Oryza sativa 2-hydroxyacyl-CoA lyase (Os01g0505400)

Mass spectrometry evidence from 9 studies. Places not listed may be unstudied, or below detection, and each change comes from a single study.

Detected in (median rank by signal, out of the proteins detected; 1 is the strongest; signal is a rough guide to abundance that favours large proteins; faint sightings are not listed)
- leaf (Oryza sativa with Magnaporthe oryzae); rank 44 of 2300 (1 study)
- leaf; rank 200 of 4500 (6 studies, 77 to 560)
- shoot (Oryza sativa with Rhizoctonia solani); rank 220 of 4300 (1 study)
- shoot; rank 240 of 4300 (1 study)
- seedling; rank 270 of 4200 (1 study)
- seed; rank 710 of 6000 (1 study)
- leaf (Oryza sativa with Schizotetranychus oryzae); rank 270 of 510 (1 study)
- anther; rank 720 of 1700 (1 study)

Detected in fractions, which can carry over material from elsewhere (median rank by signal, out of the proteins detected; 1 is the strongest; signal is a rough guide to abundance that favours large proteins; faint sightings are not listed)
- shoot, extracellular vesicles; rank 310 of 3900 (1 study)
- shoot, extracellular vesicles (Oryza sativa with Rhizoctonia solani); rank 440 of 3300 (1 study)

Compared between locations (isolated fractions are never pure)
- seed vs leaf [Oryza sativa]: 2.7× lower (n=3)